## POLR2M, DNA-directed RNA polymerase II subunit GRINL1A in Homo sapiens [P0CAP2]

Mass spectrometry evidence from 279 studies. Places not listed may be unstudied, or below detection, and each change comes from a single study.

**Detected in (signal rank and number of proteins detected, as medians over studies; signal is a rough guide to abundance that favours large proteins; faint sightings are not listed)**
- iPSC-derived astrocytes | rank 1500 of 6900 (2 studies, 980 to 2000)
- jejunal enteroids | rank 1500 of 6700 (1 study)
- melanoma tumor | rank 990 of 2700 (1 study)
- kidney organoids | rank 1100 of 3500 (1 study)
- AMO-1 cells | rank 1500 of 5300 (1 study)
- mammary xenograft tumor (Homo sapiens with Mus musculus) | rank 1800 of 8100 (1 study)
- SK-OV-3 cells | rank 850 of 1300 (2 studies, 600 to 1100)
- colorectal adenoma | rank 1900 of 6300 (2 studies, 190 to 3600)
- iPSC-derived midbrain progenitor cells | rank 1900 of 6700 (1 study)
- KM12SM cells | rank 2000 of 6700 (1 study)
- stem cell-derived islets | rank 1700 of 4700 (1 study)
- bronchoalveolar lavage fluid | rank 1100 of 2000 (1 study)
- RC-K8 cells | rank 2400 of 7800 (1 study)
- frontal cortex | rank 1900 of 4100 (1 study)
- KM12C cells | rank 2400 of 6800 (1 study)
- IMR-90 cells | rank 2700 of 8100 (1 study)
- H1299 cells | rank 2700 of 7500 (2 studies, 920 to 4400)
- SUM159PT cells | rank 2300 of 5600 (2 studies, 770 to 3900)
- breast tumor | rank 2200 of 4600 (1 study)
- frontal lobe | rank 1700 of 2900 (1 study)
- pancreatic cancer cell lines | rank 1900 of 3500 (1 study)
- articular chondrocytes | rank 2800 of 7200 (1 study)
- jejunal mucosa | rank 2800 of 6400 (1 study)
- NALM-6 cells | rank 3200 of 8100 (1 study)
- KBM-7 cells | rank 3100 of 7500 (1 study)
- HMy2.C1R cells | rank 3200 of 7700 (1 study)
- SK-N-BE(2)-C cells | rank 2500 of 4700 (1 study)
- cerebral cortex | rank 2800 of 5600 (1 study)
- cancer cell lines | rank 3200 of 7300 (1 study)
- synovial fibroblasts | rank 2900 of 6000 (1 study)
- hippocampus | rank 2800 of 5300 (1 study)
- MEG-01 cells | rank 3300 of 7400 (1 study)
- JJN-3 cells | rank 3600 of 8400 (1 study)
- Jurkat cells | rank 3400 of 7500 (7 studies, 2400 to 4700)
- left ventricle | rank 3000 of 5800 (2 studies, 2800 to 3100)
- A549-ACE2 cells (Homo sapiens with Severe acute respiratory syndrome coronavirus 2) | rank 3000 of 5700 (1 study)
- CA1 region of hippocampus | rank 2900 of 5300 (1 study)
- MD55A3 cells | rank 3500 of 7700 (1 study)
- BeWo b30 cells | rank 2300 of 3400 (1 study)
- A549-ACE2 cells | rank 3000 of 5700 (1 study)
- bone marrow mesenchymal stromal cells | rank 3100 of 5800 (1 study)
- SW480 cells | rank 3500 of 7400 (2 studies, 2600 to 4400)
- Ramos cells | rank 3400 of 6800 (1 study)
- A549-ACE2 cells (Homo sapiens with Severe acute respiratory syndrome-related coronavirus) | rank 3100 of 5700 (1 study)
- NCI-H929 cells | rank 3800 of 8500 (1 study)
- monocyte-derived macrophages | rank 3200 of 5800 (1 study)
- A549 cells (Homo sapiens with Severe acute respiratory syndrome coronavirus 2) | rank 3100 of 5500 (2 studies, 1900 to 4300)
- A375 cells | rank 3800 of 8100 (3 studies, 2300 to 5200)
- U2OS cells | rank 3600 of 7500 (6 studies, 1600 to 4500)
- 1BR3-hTERT cells | rank 3600 of 7400 (1 study)
- HaCaT cells | rank 3800 of 8400 (3 studies, 3800 to 5200)
- K029A cells | rank 3300 of 6300 (1 study)
- pericytes (Homo sapiens with Severe acute respiratory syndrome coronavirus 2) | rank 3400 of 6500 (1 study)
- lymphoma cell lines | rank 4000 of 9100 (1 study)
- pericytes (Homo sapiens with Human immunodeficiency virus 1 with Severe acute respiratory syndrome coronavirus 2) | rank 3400 of 6500 (1 study)
- GAMG cells | rank 3600 of 7400 (1 study)
- HFFF-TERT fibroblasts (Homo sapiens with human cytomegalovirus) | rank 3600 of 7300 (1 study)
- endothelial colony forming cells | rank 3900 of 8300 (1 study)
- HEK293 cells | rank 3900 of 8200 (11 studies, middle half 2900 to 5400)
- A549 cells | rank 3700 of 7400 (11 studies, middle half 3400 to 4300)
- OCI-Ly1 cells | rank 3900 of 7900 (1 study)
- T24 cells | rank 3400 of 6100 (2 studies, 1400 to 5400)
- white matter | rank 3600 of 6900 (1 study)
- cardiac endothelial cells | rank 4000 of 8400 (1 study)
- SW620 cells | rank 3600 of 6800 (3 studies, 1600 to 4100)
- aortic endothelial cells | rank 4100 of 8600 (1 study)
- MOLT-4 cells | rank 3300 of 5600 (2 studies, 2400 to 4200)
- mesangial cells | rank 3700 of 6800 (1 study)
- U-87 MG cells | rank 3800 of 7400 (1 study)
- HFFF-TERT fibroblasts | rank 3700 of 6900 (2 studies, 3500 to 4000)
- CD34+ hematopoietic stem/progenitor cells | rank 3800 of 7000 (1 study)
- blood outgrowth endothelial cells | rank 4100 of 8300 (1 study)
- NT2-D1 cells | rank 3200 of 5000 (1 study)
- HL-60 cells | rank 3400 of 5600 (2 studies, 2800 to 4100)
- DLD-1 cells | rank 4400 of 9300 (2 studies, 3500 to 5300)
- lung endothelial cells | rank 4200 of 8500 (1 study)
- brain endothelial cells | rank 4200 of 8500 (1 study)
- entorhinal cortex | rank 3200 of 4800 (1 study)
- RKO cells | rank 4000 of 7300 (2 studies, 3900 to 4100)
- EA.hy926 cells | rank 4100 of 7900 (2 studies, 4000 to 4200)
- liver endothelial cells | rank 4300 of 8400 (1 study)
- kidney endothelial cells | rank 4300 of 8500 (1 study)
- mobilized peripheral blood CD34+ cells | rank 4300 of 8300 (1 study)
- HFFF-TERT fibroblasts (Homo sapiens with Vaccinia virus) | rank 3900 of 6900 (2 studies, 3700 to 4100)
- A2780 cells | rank 3400 of 5000 (2 studies, 1300 to 5400)
- THP-1 cells | rank 3700 of 6100 (5 studies, 1600 to 4500)
- AML cells | rank 3900 of 6600 (1 study)
- HEK293T cells | rank 4000 of 7100 (16 studies, middle half 3500 to 4900)
- Mono-Mac-6 cells | rank 3700 of 6000 (1 study)
- 22Rv1 cells | rank 3800 of 6100 (2 studies, 3000 to 4500)
- MAST109 cells | rank 4500 of 8700 (1 study)
- VL-17A cells | rank 3800 of 6100 (1 study)
- SK-MEL-147 cells | rank 4300 of 8000 (1 study)
- HUVEC | rank 4600 of 8900 (2 studies, 3700 to 5400)
- perirhinal cortex | rank 3400 of 4900 (1 study)
- dermal fibroblasts | rank 3800 of 6100 (4 studies, 2000 to 4300)
- ML-2 cells | rank 3700 of 5800 (1 study)
- Kasumi-1 cells | rank 3800 of 5900 (1 study)
- HaCaT cells (Homo sapiens with Human alphaherpesvirus 1) | rank 3800 of 5800 (1 study)
- iPSC-derived neurons | rank 4300 of 7400 (2 studies, 4000 to 4500)
- SH-SY5Y cells | rank 4800 of 9000 (6 studies, 3800 to 5200)
- K562 cells | rank 4200 of 7200 (12 studies, middle half 3300 to 4700)
- leukemic stem/progenitor cells | rank 4400 of 7800 (1 study)
- CD8+ CAR-T cells | rank 4000 of 6400 (1 study)
- THP-1 macrophages | rank 3700 of 5500 (2 studies, 3600 to 3800)
- KG-1a cells | rank 3900 of 6000 (1 study)
- colon organoids | rank 4200 of 6800 (1 study)
- Mast97 cells | rank 4700 of 8700 (1 study)
- PC-3 cells | rank 4400 of 7500 (5 studies, 3100 to 5800)
- pericytes | rank 4100 of 6500 (1 study)
- HT-1080 cells | rank 4800 of 8900 (1 study)
- BT-474 cells | rank 4500 of 8000 (2 studies, 3700 to 5400)
- skin fibroblasts | rank 4200 of 6800 (2 studies, 3000 to 5300)
- naive T cells | rank 3800 of 5400 (1 study)
- U251 cells | rank 4200 of 6600 (2 studies, 3400 to 5000)
- OPM-2 cells | rank 4600 of 8100 (1 study)
- induced neurons | rank 4600 of 7800 (2 studies, 3800 to 5300)
- MDA-MB-231-LM2 cells | rank 3900 of 5600 (1 study)
- A549 cells (Homo sapiens with Influenza A virus) | rank 4800 of 8800 (2 studies, 4400 to 5300)
- induced pluripotent stem cells | rank 4600 of 8000 (6 studies, 3400 to 5700)
- LS180 cells | rank 5400 of 11000 (1 study)
- cultured adipocytes | rank 4000 of 6000 (1 study)
- OCI-AML3 cells | rank 4100 of 6000 (1 study)
- DKFZ-BT40 cells | rank 3900 of 5600 (1 study)
- HFFF-TERT fibroblasts (Homo sapiens with Human betaherpesvirus 5) | rank 4600 of 7800 (1 study)
- MDA-MB-231 cells | rank 4200 of 6400 (5 studies, 1800 to 5900)
- HFFF2 cells | rank 4300 of 6700 (1 study)
- lentoid bodies | rank 4900 of 8700 (1 study)
- prostate cancer organoids | rank 4400 of 7100 (1 study)
- U-937 cells | rank 4300 of 6500 (2 studies, 3700 to 4900)
- OCI-AML5 cells | rank 4100 of 5900 (1 study)
- HEL92.1.7 cells | rank 4100 of 5800 (1 study)
- OCI-AML2 cells | rank 4200 of 6100 (1 study)
- LPS141 cells | rank 4300 of 6600 (1 study)
- Huh7 cells | rank 5100 of 9000 (4 studies, 4100 to 5900)
- Ewing sarcoma cells | rank 4600 of 7300 (1 study)
- MM.1S cells | rank 4500 of 7000 (3 studies, 2000 to 4600)
- MM6 cells | rank 4100 of 5900 (1 study)
- Flp-In T-REx 293 cells | rank 4900 of 8300 (1 study)
- BJ-5ta cells | rank 4300 of 6400 (1 study)
- mesenchymal stem cells | rank 4500 of 6900 (2 studies, 4300 to 4700)
- tumor | rank 4300 of 6200 (1 study)
- A431 cells | rank 4900 of 7900 (1 study)
- SEM cells | rank 4900 of 8100 (1 study)
- SK-MEL-28 cells | rank 5700 of 11000 (1 study)
- HCT116 cells | rank 5100 of 8700 (5 studies, 4300 to 6900)
- choroid plexus organoids | rank 4400 of 6300 (1 study)
- fibroblasts (Homo sapiens with human cytomegalovirus) | rank 4500 of 6600 (1 study)
- embryonic stem cells | rank 5300 of 8900 (3 studies, 4800 to 5400)
- Merkel cell carcinoma xenograft tumor (Homo sapiens with Mus musculus) | rank 5800 of 11000 (1 study)
- foreskin fibroblasts | rank 5200 of 8800 (1 study)
- PANC-1 cells | rank 5100 of 8400 (3 studies, 4200 to 5400)
- HAP1 cells | rank 5200 of 8600 (3 studies, 4000 to 6000)
- MCF10A cells | rank 4800 of 7400 (3 studies, 3900 to 5500)
- KCNR cells | rank 5200 of 8700 (1 study)
- MCF7 and T47D cells | rank 4800 of 7400 (1 study)
- valve interstitial cells | rank 4900 of 7600 (1 study)
- AsPC-1 cells | rank 4600 of 6700 (1 study)
- MDA-MB-468 cells | rank 5900 of 11000 (1 study)
- microglia | rank 4800 of 7200 (1 study)
- MCF7 cells | rank 5100 of 8000 (2 studies, 5000 to 5300)
- iPSC-derived cardiomyocytes | rank 6000 of 11000 (1 study)
- HT-29 cells | rank 5600 of 9400 (2 studies, 5200 to 5900)
- MIA PaCa-2 cells | rank 4800 of 7000 (1 study)
- LP-1 cells | rank 5200 of 8100 (1 study)
- prostate cancer cells | rank 5700 of 9600 (1 study)
- SNU-C5 cells | rank 5200 of 8000 (1 study)
- medulloblastoma | rank 5000 of 7200 (1 study)
- H441 cells | rank 5200 of 7700 (2 studies, 4900 to 5500)
- SK-MEL-2 cells | rank 5400 of 8000 (1 study)
- BT-549 cells | rank 5200 of 7500 (1 study)
- LM2 cells | rank 5100 of 7400 (1 study)
- kidney tubular epithelial cells | rank 5800 of 9200 (1 study)
- embryoid bodies | rank 5900 of 9500 (1 study)
- SNU-C5 cells (Homo sapiens with Escherichia coli) | rank 5800 of 9100 (1 study)
- trophectoderm-like cells | rank 5600 of 8600 (1 study)
- BT-20 cells | rank 5500 of 8100 (1 study)
- TT cells | rank 5600 of 8100 (1 study)
- HepG2 cells | rank 5700 of 8400 (4 studies, 4400 to 6000)
- D283 Med cells | rank 6100 of 9600 (1 study)
- HEK293 Flp-In cells | rank 5900 of 8400 (1 study)
- ovarian tumor | rank 6200 of 8900 (1 study)
- colorectal tumor | rank 6600 of 10000 (1 study)

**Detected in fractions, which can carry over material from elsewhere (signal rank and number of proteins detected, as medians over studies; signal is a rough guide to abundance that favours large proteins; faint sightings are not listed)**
- iPSC-derived motor neurons, synaptosomes | rank 750 of 3300 (1 study)

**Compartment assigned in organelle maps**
- cytosol, including cytoskeleton | HCC827 cells, MCF7 cells, NCI-H322 cells
- cytosol (UniProt gives nucleus) | NCI-H2009 cells, A549 cells

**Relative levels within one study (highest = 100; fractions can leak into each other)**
- haematopoietic and lymphoid cancer cell lines 100, autonomic ganglia cancer cell lines 56, bone cancer cell lines 45, large intestine cancer cell lines 45, down to biliary tract cancer cell lines 21
- HCC1937 cells 100, MDA-MB-453 cells 63, SUM185PE cells 56, HCC1599 cells 54, down to HCC2157 cells 12
- U2OS cells 100, HCT116 cells 53, RPE1 cells 41, HEK293T cells 33

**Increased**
- human A549 cells; NS1 G184R vs NS1 G184 virus (dsRNA-binding mutant, F103/M106 background): quantified only in dsRBD mutant FM G184R (n=6)
- human ASC/TERT1 adipose-derived mesenchymal stem cells carrying an empty vector; osteogenic induction for 14 days vs growth medium (day 0), mock control cells: 1.6x (n=3)
- human Calu-3 cells; SARS-CoV-2 infection (24 h) vs mock: 1.5x (n=3)
- human neural stem cells differentiated in culture for 14 days vs human neural stem cells in culture; 14 days of differentiation (PBS) vs undifferentiated: 1.8x (n=3)
- FACS-sorted erythroid cells from in vitro differentiation of human CD34+ hematopoietic stem and progenitor cells; orthochromatic stage vs polychromatophilic stage: 2.1x (n=4)
- human HEK293 wild-type cells; hypoxia (1% O2, 1 week) vs normoxia (21% O2): 1.7x (n=3)
- human HEK cells with inducible His-tagged SPG7; doxycycline-induced SPG7 E409Q vs uninduced (DMSO): 1.6x (n=5)
- human HMC3 microglial cells; Torin2 (24 h) vs DMSO: 1.6x (n=3)
- H9 human embryonic stem cells differentiating into induced neurons by NGN2 induction; day 1 vs day 0 of neuronal differentiation: 1.3x (n=2)
- H9 human embryonic stem cells differentiating into induced neurons by NGN2 induction; day 2 vs day 0 of neuronal differentiation: 1.4x (n=2)
- H9 human embryonic stem cells differentiating into induced neurons by NGN2 induction; day 4 vs day 0 of neuronal differentiation: 1.5x (n=2)
- H9 human embryonic stem cells differentiating into induced neurons by NGN2 induction; day 6 vs day 0 of neuronal differentiation: 1.3x (n=2)
- H9 human embryonic stem cells differentiating into induced neurons by NGN2 induction; day 8 vs day 0 of neuronal differentiation: 1.4x (n=2)
- immortalized human KM155C25 skeletal muscle satellite cells; differentiation day 4 (96 h) vs proliferating myoblasts (day -1): 1.3x (n=3)
- WHO grade I meningioma tumour tissue from patients; formalin-fixed paraffin-embedded vs fresh frozen preservation: quantified only in FFPE (n=8)
- pancreatic cells differentiated in vitro from human embryonic stem cell line HUES8; day 59 duct-like organoids vs day 13 pancreatic progenitors: 1.5x (n=3)
- human ReNcell neural stem cells differentiated into neurons; day 8 vs day 0 of neuronal induction, 2D culture: 1.6x (n=2)
- human ReNcell neural stem cells differentiated into neurons; day 18 vs day 0 of neuronal induction, 2D culture: 1.5x (n=2)
- human SKOV3-IP1 ovarian cancer cells; 500 nM decitabine vs untreated: 2.4x (n=3)
- human U251 glioblastoma cells carrying doxycycline-inducible shRNA; DYRK1A knockdown (doxycycline 72 h) vs same cells without doxycycline: 1.6x (n=3)

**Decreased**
- human 22Rv1 prostate cancer cells vs human RWPE-1 benign prostate epithelial cells; 22Rv1 prostate cancer cells vs benign RWPE-1 cells, both in MEM: 1.8x (n=3)
- BRAF-inhibitor-resistant human A375R melanoma cells selected with PLX4032 vs human A375 melanoma cells; BRAF-inhibitor-resistant A375R vs parental A375, both DMSO-treated: quantified only in A375 DMSO (n=4)
- primary B cells isolated from human peripheral blood and cultured; EBV infection (2 days) vs uninfected: 1.4x (n=3)
- primary B cells isolated from human peripheral blood and cultured; EBV infection (4 days) vs uninfected: 1.6x (n=3)
- primary B cells isolated from human peripheral blood and cultured; EBV infection (7 days) vs uninfected: 1.7x (n=3)
- primary B cells isolated from human peripheral blood and cultured; EBV infection (14 days) vs uninfected: 1.8x (n=3)
- primary B cells isolated from human peripheral blood and cultured; EBV infection (28 days) vs uninfected: 1.8x (n=3)
- 10-week cortical organoids differentiated from human induced pluripotent stem cells vs human induced pluripotent stem cells (UCLiOO017-A-1 line); cortical organoids (IDMA medium) vs undifferentiated iPSCs: quantified only in iPSC (n=3)
- laser-microdissected epithelial cells from human fallopian tube lesions and high-grade serous carcinoma; invasive carcinoma vs FOXJ1-negative epithelium: 1.7x (n=6)
- human HL-60 acute myeloid leukemia cells; venetoclax-azacitidine resistant subline vs parental: 2.2x (n=4)
- day-12 induced neurons derived from human H9 embryonic stem cells; FAM134A/B/C, TEX264 and CCPG1 quintuple knockout vs wild type: 1.5x (n=3)
- day-12 induced neurons derived from human H9 embryonic stem cells; ATG12 knockout vs wild type: 1.4x (n=3)
- human iPSC-derived cells carrying doxycycline-inducible NGN2, cultured feeder-free; day 14 of neuronal induction vs undifferentiated iPSCs: 1.7x (n=3)
- human KOLF2.1J iPSCs differentiated into neurons in culture; day 14 of neuronal differentiation vs undifferentiated iPSCs: 1.6x (n=5)
- human KOLF2.1J iPSCs differentiated into neurons in culture; day 21 of neuronal differentiation vs undifferentiated iPSCs: 1.6x (n=5)
- human KOLF2.1J iPSCs differentiated into neurons in culture; day 28 of neuronal differentiation vs undifferentiated iPSCs: 1.7x (n=5)
- human Ff-I01 iPSCs differentiated into hepatocyte-like cells in 2D culture; day 7 of differentiation vs day 0 iPSCs: 3.1x (n=3)
- human Ff-I01 iPSCs differentiated into hepatocyte-like cells in 2D culture; day 9 of differentiation vs day 0 iPSCs: 3.5x (n=3)
- human Ff-I01 iPSCs differentiated into hepatocyte-like cells in 2D culture; day 11 of differentiation vs day 0 iPSCs: 2.6x (n=3)
- human Ff-I01 iPSCs differentiated into hepatocyte-like cells in 2D culture; day 13 of differentiation vs day 0 iPSCs: 2.8x (n=3); this study has 2 more such comparisons
- human jejunal enteroids derived from adult stem cells; apical-out suspension culture vs Matrigel culture, both in differentiation medium for 6 days: 1.9x (n=4)
- human Jurkat T cells; activation for 18 h vs unstimulated: 1.6x (n=3)
- human K029A melanoma cells; chronic BRAF-inhibitor resistant vs parental, both DMSO-treated: 1.5x (n=3)
- human K562 cells stably transduced with a lentiviral vector; LIN28A overexpression vs empty vector: 1.4x (n=3)
- human KM-12 colorectal cancer cells; 100 nM CG-428 (2 h) vs DMSO: 1.8x (n=3)
- human LNCaP prostate cancer cells vs human RWPE-1 benign prostate epithelial cells; LNCaP prostate cancer cells vs benign RWPE-1 cells, both in MEM: 1.8x (n=3)
- human MDA-MB-231 breast cancer cells; palbociclib (7 days) vs DMSO, in serum-containing medium: 1.6x (n=2)
- human MDA-MB-231 breast cancer cells; palbociclib (7 days) vs DMSO, serum-free medium for the last 24 h: 1.6x (n=3)
- Mel-167 circulating melanoma tumor cell line with doxycycline-inducible CTTN shRNA; doxycycline-induced CTTN knockdown vs uninduced: 2x (n=3)
- human PANC-1 pancreatic cancer cells; PRLX-93936 (500 nM, 10 h) vs DMSO: 1.6x (n=3)
- human PC3 prostate cancer cells vs human RWPE-1 benign prostate epithelial cells; PC3 prostate cancer cells vs benign RWPE-1 cells, both in MEM: 1.6x (n=3)
- human RPE1 cells arrested in G1 with palbociclib; palbociclib alone (enlarged) vs palbociclib plus Torin1 for 6 days: 1.7x (n=3)
- human RPE1 cells arrested in G1 with palbociclib; enlarged cells vs contact-inhibited cells, both in palbociclib for 6 days: 2.1x (n=3)
- human SH-SY5Y neuroblastoma cells; retinoic acid in 10% FBS for 6 days vs undifferentiated: 1.6x (n=3)
- undifferentiated human THP-1 monocytic cells; 20 nm ammonium gold nanoparticles (15 µg/mL, 24 h) vs untreated: 4.2x (n=3)

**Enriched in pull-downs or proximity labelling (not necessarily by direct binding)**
- GFP-Trap pull-downs from human cells expressing GFP-RPB1; GFP-RPB1 pull-down vs blocked beads, UV-irradiated wild-type cells: 3100x (n=4)
- GFP pull-downs from chromatin-enriched fractions of human cells; GFP-ELOF1 pull-down vs GFP alone, after UV: quantified only in ELOF1 UV (n=4)
- GFP pull-downs from chromatin-enriched fractions of human cells; mutant GFP-ELOF1 pull-down vs GFP alone, after UV: quantified only in ELOF1 mutant UV (n=4)
- streptavidin pull-downs of biotinylated proteins from human cells with doxycycline-inducible TurboID fusions; RAF1 catalytic domain-TurboID vs GFP-TurboID, both serum starved for 20 h: 2x (n=3)
- streptavidin pull-downs of BioID-labelled proteins from human Flp-In T-REx 293 cells; PIH1D1 BioID vs EGFP BioID, with FBS: 9.2x (n=3)
- streptavidin pull-downs of BioID-labelled proteins from human Flp-In T-REx 293 cells; PIH1D1 BioID vs EGFP BioID, starvation: 16x (n=3)
- streptavidin pull-downs of BioID-labelled proteins from human Flp-In T-REx 293 cells; RPAP3 BioID vs EGFP BioID, starvation: 4.2x (n=3)
- streptavidin pull-downs of BioID-labelled proteins from human Flp-In T-REx 293 cells; UXT BioID vs EGFP BioID, starvation: 2.5x (n=3)
- streptavidin pull-downs of biotinylated proteins from human HEK293 DPP9 knockout Flp-In T-REx cells; HA-miniTurboID-DPP9 S730A pull-down vs cells without bait, both with thapsigargin: 7.3x (n=2)
- streptavidin pull-downs of biotinylated proteins from human HEK293T cells; APEX2-HspB2 with equimolar HspB3 vs APEX2-NLS control: 3.4x (n=2)
- streptavidin pull-downs of biotinylated proteins from human Jurkat T cells; Kv1.3-TurboID fusion pull-down vs non-TurboID control pull-down: quantified only in Kv1.3-TurboID (n=3)
- RIME pull-downs from human OCI-Ly7 lymphoma cells; anti-BCOR pull-down vs rabbit IgG, DMSO-treated cells: quantified only in BCOR DMSO (n=4)
- streptavidin pull-downs of biotinylated proteins from human RKO cells expressing TurboID-TRIM52 vs streptavidin pull-downs of biotinylated proteins from human RKO cells expressing TurboID-EGFP; TurboID-TRIM52 pull-down vs TurboID-EGFP pull-down, both untreated: 2.8x (n=3)
- anti-HA pull-downs of the chromatin fraction from human U2OS SPT6-AID cells; HA-RPB3 pull-down vs untagged control pull-down: quantified only in HA-RPB3 control (n=3)
- streptavidin pull-downs of biotinylated proteins from human U87-MG cells expressing doxycycline-induced MX2 constructs with TurboID; MX2-TurboID fusion vs TurboID released from MX2 (T2A control), no interferon: 2.1x (n=4)
- streptavidin pull-downs of biotinylated proteins from human U87-MG cells expressing doxycycline-induced MX2 constructs with TurboID; MX2-TurboID fusion vs TurboID released from MX2 (T2A control), both infected with HSV-1: 2.9x (n=4)

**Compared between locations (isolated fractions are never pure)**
- Homo sapiens; primary adipocytes vs stromal vascular fraction: 2x higher (n=7)
- Homo sapiens CD4+ T cells; nucleus vs cytosol, resting cells: 3.6x lower (n=3)
- Homo sapiens CD4+ T cells; membrane/organelle fraction vs cytosol, resting cells: 2.7x lower (n=3)
- Homo sapiens; whole adipose tissue vs stromal vascular fraction: 2.2x higher (n=7)

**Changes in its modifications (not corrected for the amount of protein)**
- S10 phosphorylation (Q6EEV4): differentiated human SGBS adipocytes at day 12; 2 µM rosiglitazone vs solvent control: 4.3x lower (n=4)
- S178 phosphorylation (P0CAP2): human cardiac myocytes (HCM) in culture; 10% serum (10 min) vs untreated: 78x higher (n=4)
- S179 phosphorylation (P0CAP2): human BL-2 Burkitt lymphoma cells; 30 min anti-IgM stimulation vs unstimulated, both with DMSO solvent: 1.8x higher (n=2)
- S179 phosphorylation (P0CAP2): human cardiac myocytes (HCM) in culture; 10% serum (10 min) vs untreated: 53x lower (n=4)
- S179 phosphorylation (P0CAP2): human D425 medulloblastoma cells; bFGF (50 ng/ml, 5 min) vs PBS, both with Prostetin pretreatment: 1.7x higher (n=3)
- S179 phosphorylation (P0CAP2-3): human foreskin fibroblast HFF-1 cells; monkeypox virus infection (24 h) vs mock: quantified only in MPXV 24 h (n=5)
- S179 phosphorylation (P0CAP2): human ML-1 cells; 10% serum (10 min) vs untreated: 2.4x higher (n=4)
- S179 phosphorylation (P0CAP2): human WM239a melanoma cells stably transfected with empty vector; 100 nM trametinib (2 h) vs DMSO: 7.3x lower (n=4)
- S270 phosphorylation (P0CAP2): human SW837 colorectal cancer cells; MRTX1257 (72 h) vs DMSO: 1.5x lower (n=4)
- S50 phosphorylation (Q6EEV4-2): human BL-2 Burkitt lymphoma cells; 30 min anti-IgM stimulation vs unstimulated, both with DMSO solvent: 2x higher (n=2)
- S50 phosphorylation (Q6EEV4-2): human HEK293 cells; 14H SGK inhibitor vs DMSO, both with IGF1: 3.1x lower (n=3)
- S667 phosphorylation (H8Y6P7): human skin-derived mast cells cultured from skin; SCF (30 min) vs untreated: 1.7x lower (n=3)
- S667 phosphorylation (H8Y6P7): human skin-derived mast cells cultured from foreskin tissue; SCF (30 min) vs untreated: 1.7x lower (n=3)
- S72 phosphorylation (P0CAP2): human HaCaT cells; 10% serum (10 min) vs untreated: 2.5x higher (n=4)
- S72 phosphorylation (P0CAP2): human HepG2 cells; 10% serum (10 min) vs untreated: 2.2x higher (n=4)
- S72 phosphorylation (P0CAP2): human MCF7 breast cancer cells; long-term estrogen-deprived (LTED) vs parental, both serum-starved and unstimulated: 7.2x higher (n=3)
- S72 phosphorylation (P0CAP2): human MIA PaCa-2 cells; 10% serum (10 min) vs untreated: 3.8x higher (n=4)